== Proteins in conditioned medium from cultured neonatal rat ventricular myocytes (rows 1–205 of 615) ==

Ventricular heart muscle cells from newborn rats were grown in culture, and the medium they had conditioned was collected to profile the proteins they release. The study concerns G protein-coupled receptor kinase 2 (GRK2), a kinase that desensitizes beta-adrenergic and other G protein-coupled receptors and is raised in heart failure. This sample is the culture without GRK2 overexpression.

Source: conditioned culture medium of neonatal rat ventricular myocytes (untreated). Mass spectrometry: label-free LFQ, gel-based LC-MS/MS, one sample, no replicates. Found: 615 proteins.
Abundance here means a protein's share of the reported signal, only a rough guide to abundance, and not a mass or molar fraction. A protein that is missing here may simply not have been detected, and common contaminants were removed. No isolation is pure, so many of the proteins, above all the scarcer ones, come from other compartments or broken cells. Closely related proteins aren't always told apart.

1. Myh7	9.5%, known location: cytoplasm and myofibril
2. Col1a1	8.1%, known location: secreted and extracellular space
3. Col1a2	4.5%, known location: secreted and extracellular space
4. Bgn	3.9%, known location: secreted and extracellular space
5. Sparc	3.5%, known location: secreted and extracellular space
6. Ldha	3%, known location: cytoplasm
7. Col3a1	2.8%, known location: secreted and extracellular space
8. Actg1	2.8%, known location: cytoplasm and cytoskeleton
9. Clu	2.3%, known location: secreted and nucleus
10. Aldoa	2%, known location: cytoplasm and myofibril
11. Actn1	1.4%, known location: cytoplasm and cytoskeleton
12. Ywhaz	1.3%, known location: cytoplasm and melanosome
13. Hsp90ab1	1.2%, known location: cytoplasm and melanosome
14. Nme2	1.2%, known location: cytoplasm and cell projection
15. Eno1	1.1%, known location: cytoplasm and cell membrane
16. Hspa5	1.1%, known location: endoplasmic reticulum and melanosome
17. Ywhae	1%, known location: nucleus and cytoplasm
18. Myh6	1%
19. Lum	1%, known location: secreted and extracellular space
20. Msn	1%, known location: cell membrane and cytoplasm
21. H4c2	0.99%, known location: nucleus and chromosome
22. Vcl	0.95%, known location: cell membrane and cell junction
23. Igfbp7	0.94%
24. Postn	0.9%
25. Mdh2	0.87%, known location: mitochondrion
26. Vim	0.79%, known location: cytoplasm and cytoskeleton
27. Serpine1	0.78%, known location: secreted
28. Fstl1	0.77%, known location: secreted
29. Eef2	0.76%, known location: cytoplasm and nucleus
30. Hist1h2bl	0.74%, known location: nucleus and chromosome
31. Lamc1	0.74%
32. Col6a1	0.7%
33. Fn1	0.69%, known location: secreted and extracellular space
34. Col6a2	0.63%
35. Tpi1	0.62%, known location: cytoplasm
36. Hspa8	0.61%, known location: cytoplasm and melanosome
37. Col5a2	0.61%
38. Tkt	0.59%
39. Pdia3	0.58%, known location: endoplasmic reticulum and melanosome
40. Ctsb	0.56%, known location: lysosome and melanosome
41. Lmna	0.55%, known location: nucleus and nucleoplasm
42. Mmp2	0.51%, known location: secreted and extracellular space
43. Ldhb	0.51%, known location: cytoplasm and mitochondrion
44. Tpm1	0.5%, known location: cytoplasm and cytoskeleton
45. Lamb1	0.49%
46. Actn4	0.48%, known location: nucleus and cytoplasm
47. Calr	0.46%, known location: endoplasmic reticulum and cytoplasm
48. Pgam1	0.46%
49. Casq2	0.45%, known location: sarcoplasmic reticulum lumen
50. C1r	0.45%
51. Dcn	0.44%, known location: secreted and extracellular space
52. Flna	0.44%
53. Vcp	0.44%, known location: cytoplasm and cytosol
54. H3-3b	0.42%, known location: nucleus and chromosome
55. Gpi	0.42%, known location: cytoplasm and secreted
56. Got2	0.41%, known location: mitochondrion and cell membrane
57. Prdx1	0.4%, known location: cytoplasm
58. Ywhag	0.39%, known location: cytoplasm and cytosol
59. C1s	0.37%, known location: secreted and cell surface
60. Serpinf1	0.37%
61. P4hb	0.36%, known location: endoplasmic reticulum and melanosome
62. Col4a1	0.35%
63. Gdi2	0.34%, known location: cytoplasm and membrane
64. Lama4	0.32%
65. Pcolce	0.31%, known location: secreted
66. Nid1	0.3%
67. Nucb1	0.29%, known location: Golgi and cytoplasm
68. Mdh1	0.29%, known location: cytoplasm and cytosol
69. Cpe	0.28%, known location: cytoplasmic vesicle and secretory vesicle
70. Col5a1	0.27%, known location: secreted and extracellular space
71. Ywhah	0.26%, known location: cytoplasm
72. Actc1/Acta1/Acta2/…	0.26%, known location: cytoplasm and cytoskeleton
73. Hsp90aa1	0.25%, known location: nucleus and cytoplasm
74. Tcn2	0.25%, known location: secreted
75. H2az1	0.23%, known location: nucleus and chromosome
76. Psma7	0.23%, known location: cytoplasm and nucleus
77. Rpl5	0.21%, known location: cytoplasm and nucleus
78. Got1	0.21%, known location: cytoplasm
79. Rplp0	0.2%, known location: nucleus and cytoplasm
80. Eef1a1/Eef1a2	0.2%, known location: cytoplasm and nucleus
81. Pkm	0.2%, known location: cytoplasm and nucleus
82. Ncl	0.2%, known location: nucleus and nucleolus
83. Psma1	0.2%, known location: cytoplasm and nucleus
84. Thbs1	0.2%
85. Psma6	0.19%, known location: cytoplasm and nucleus
86. Wdr1	0.19%, known location: cytoplasm and cytoskeleton
87. Sptan1	0.19%, known location: cytoplasm and cytoskeleton
88. H2aj/H2ac25	0.19%, known location: nucleus and chromosome
89. Tpm4	0.19%, known location: cytoplasm and cytoskeleton
90. Prdx2	0.19%, known location: cytoplasm
91. Pgk1	0.18%, known location: cytoplasm and cytosol
92. Lgals3bp	0.18%, known location: secreted and extracellular space
93. Timp1	0.17%, known location: secreted
94. Psma4	0.17%, known location: cytoplasm and nucleus
95. Des	0.17%, known location: cytoplasm and myofibril
96. Actn2	0.15%
97. Kpnb1	0.14%, known location: cytoplasm and nucleus
98. A0A0G2K7X7	0.14%
99. Psat1	0.14%
100. Txnrd1	0.14%, known location: cytoplasm
101. Serping1	0.13%, known location: secreted
102. Psmb5	0.13%, known location: cytoplasm and nucleus
103. Tuba1c	0.13%, known location: cytoplasm and cytoskeleton
104. Psma3	0.13%, known location: cytoplasm and nucleus
105. Arhgdia	0.13%, known location: cytoplasm
106. Hspa4	0.12%, known location: cytoplasm
107. Atp5f1b	0.12%, known location: mitochondrion
108. Pxdn	0.12%
109. Ppib	0.12%, known location: endoplasmic reticulum and melanosome
110. Flnc	0.12%, known location: cytoplasm and membrane
111. Hsp90b1	0.12%, known location: endoplasmic reticulum and sarcoplasmic reticulum lumen
112. Ctsl	0.12%, known location: lysosome and apical cell membrane
113. Pls3	0.12%, known location: cytoplasm
114. Rpl12	0.11%, known location: cytoplasm
115. Myl3	0.11%
116. Arpc4	0.1%
117. Eef1g	0.1%
118. Qsox1	0.1%, known location: Golgi and secreted
119. Serpinh1	0.1%, known location: endoplasmic reticulum
120. Ywhaq	0.1%, known location: cytoplasm
121. Lcn2	0.1%, known location: secreted and cytoplasmic granule lumen
122. Ipo5	0.1%
123. Pgm1	0.1%, known location: cytoplasm
124. Psmb2	0.099%, known location: cytoplasm and nucleus
125. Dpysl3	0.098%, known location: cytoplasm and cell projection
126. Reg3b	0.097%, known location: secreted
127. Set	0.096%, known location: cytoplasm and cytosol
128. Prdx6	0.096%, known location: cytoplasm and lysosome
129. Sod2	0.095%, known location: mitochondrion
130. Lama2	0.093%
131. Ecm1	0.092%, known location: secreted and extracellular space
132. Cand1	0.091%, known location: cytoplasm and nucleus
133. Dld	0.091%, known location: mitochondrion and nucleus
134. Pgd	0.089%, known location: cytoplasm
135. Psmb1	0.088%, known location: cytoplasm and nucleus
136. Apoe	0.085%, known location: secreted and extracellular space
137. Lta4h	0.085%, known location: cytoplasm
138. Sptbn1	0.083%
139. Timp2	0.081%, known location: secreted
140. Psma5	0.08%, known location: cytoplasm and nucleus
141. Actr3	0.079%, known location: cytoplasm and cytoskeleton
142. Psma2	0.078%, known location: cytoplasm and nucleus
143. Prdx4	0.078%, known location: cytoplasm and endoplasmic reticulum
144. Psmb6	0.077%, known location: cytoplasm and nucleus
145. Dag1	0.075%
146. Cap1	0.074%, known location: cell membrane
147. Art3	0.074%
148. Fscn1	0.073%, known location: cytoplasm and cytosol
149. Strap	0.071%, known location: cytoplasm and nucleus
150. Psmb4	0.07%, known location: cytoplasm and nucleus
151. Septin11	0.069%, known location: cytoplasm and cytoskeleton
152. Gpc1	0.069%, known location: cell membrane and endosome
153. Ppia	0.068%, known location: cytoplasm and secreted
154. Akr1a1	0.068%, known location: cytoplasm and cytosol
155. Akr1b1	0.067%, known location: cytoplasm
156. Clstn1	0.067%, known location: postsynaptic cell membrane and endoplasmic reticulum
157. Lama5	0.066%
158. Pdia6	0.065%, known location: endoplasmic reticulum and cell membrane
159. Gsn	0.065%, known location: secreted and cytoplasm
160. Septin2	0.064%, known location: cytoplasm and cytoskeleton
161. Pdia4	0.064%, known location: endoplasmic reticulum and melanosome
162. Ctsd	0.064%, known location: lysosome and melanosome
163. Npepps	0.064%
164. Cct3	0.064%, known location: cytoplasm
165. C3	0.063%, known location: secreted and cell surface
166. Calu	0.062%, known location: endoplasmic reticulum and Golgi
167. Sod1	0.061%, known location: cytoplasm and nucleus
168. S100a6	0.061%, known location: nucleus and cytoplasm
169. Rack1	0.061%, known location: cell membrane and cytoplasm
170. Mfge8	0.06%, known location: membrane and secreted
171. Dkk3	0.059%
172. Tpm3	0.058%, known location: cytoplasm and cytoskeleton
173. Psmb3	0.058%, known location: cytoplasm and nucleus
174. Hars1	0.058%
175. Dnpep	0.058%
176. Ftl1/Ripor2	0.057%, known location: cytoplasmic vesicle and autophagosome
177. Lamb2	0.057%, known location: secreted and extracellular space
178. Ran/Rasl2-9	0.057%, known location: nucleus and cytoplasm
179. Cfl1	0.056%, known location: nucleus and cytoplasm
180. Tgfb2	0.056%, known location: secreted and extracellular space
181. Il1rl1	0.056%, known location: cell membrane and secreted
182. Pam	0.056%, known location: cytoplasmic vesicle and secretory vesicle membrane
183. Rpl10a	0.054%, known location: cytoplasm
184. Cspg4	0.053%, known location: cell membrane and apical cell membrane
185. Gstp1	0.053%, known location: cytoplasm and mitochondrion
186. Ptgr1	0.052%, known location: cytoplasm
187. Prkcsh	0.052%
188. Ncam1	0.052%, known location: cell membrane
189. Ugp2	0.052%
190. Septin7	0.051%, known location: cytoplasm and chromosome
191. Taldo1	0.051%, known location: nucleus and cytoplasm
192. Cst3	0.05%, known location: secreted
193. Cct8	0.049%
194. Rnh1	0.049%, known location: cytoplasm and nucleus
195. Actr2	0.049%, known location: cytoplasm and cytoskeleton
196. Cars1	0.049%
197. Gpx3	0.048%, known location: secreted
198. Gars1	0.048%, known location: cytoplasm and mitochondrion
199. Nme1	0.047%, known location: cytoplasm and nucleus
200. Blmh	0.047%, known location: cytoplasm and cytoplasmic granule
201. Iqgap1	0.046%
202. Asns	0.046%
203. Cdh2	0.045%, known location: cell membrane and sarcolemma
204. Rpsa	0.045%, known location: cell membrane and cytoplasm
205. Pebp1	0.045%, known location: cytoplasm and membrane

Extracellular matrix proteins are prominent, including collagens I, III, V and VI, biglycan, lumican, decorin, periostin and SPARC. These most likely come from cardiac fibroblasts, which are common in neonatal myocyte preparations. Abundant cytosolic and sarcomeric proteins such as beta-myosin heavy chain, lactate dehydrogenase A, aldolase and enolase likely reflect release from damaged or dying cells rather than secretion. Values are each protein's percentage share of the total measured intensity, not absolute amounts.